**Shoot metabolites of an Arabidopsis thaliana cytosolic-GLYK line 12 hours versus 2 minutes after leaving high CO2**

GLYK was previously thought to localize exclusively to the chloroplast, but the study found that shade-grown Arabidopsis also makes a cytosolic form of glycerate kinase from an alternative promoter, in addition to the chloroplast form that completes photorespiration by phosphorylating glycerate. Plants of a line designated cytGLYK, built around this cytosolic isoform, were grown in 0.2% CO2 for two weeks and then moved to ambient air. Shoots were profiled by GC-TOF mass spectrometry at 2 minutes and 12 hours after the move.

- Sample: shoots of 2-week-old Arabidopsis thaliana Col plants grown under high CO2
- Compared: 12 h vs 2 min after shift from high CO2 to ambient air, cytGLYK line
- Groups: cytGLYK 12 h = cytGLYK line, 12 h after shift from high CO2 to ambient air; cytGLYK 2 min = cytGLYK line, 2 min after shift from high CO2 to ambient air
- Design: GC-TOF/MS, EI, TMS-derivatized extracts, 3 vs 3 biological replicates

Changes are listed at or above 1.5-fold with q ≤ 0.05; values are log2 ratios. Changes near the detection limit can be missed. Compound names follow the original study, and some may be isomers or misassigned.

Of 78 compounds compared, 12 were higher and 5 lower in “cytGLYK 12 h” than in “cytGLYK 2 min”.

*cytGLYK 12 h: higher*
molecule,log2_ratio,q
Glycine,+5.6,0.001
Glyceric acid,+3.1,0.01
Phenylalanine,+2.9,0.01
Isoleucine,+2.5,0.0006
Leucine,+2.1,0.002
Tryptophan,+1.7,0.006
Glycolic acid,+1.2,0.02
beta-Alanine,+1.2,0.01
Valine,+1.1,0.008
Histidine,+1.1,0.007
Cysteine,+1.1,0.03
Threonine,+1.0,0.02

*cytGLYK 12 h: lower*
name,log2_ratio,q
Raffinose,-2.1,0.04
Aspartic acid,-1.1,0.04
Shikimic acid,-0.9,0.01
Cystine,-0.8,0.02
alpha-Linolenic acid,-0.8,0.04

Glycine climbs very strongly and glyceric acid and glycolic acid also rise, all intermediates of photorespiration. Several free amino acids increase as well, including phenylalanine, tryptophan and the branched-chain isoleucine, leucine and valine, while raffinose falls. The two sampling points also differ in time of day.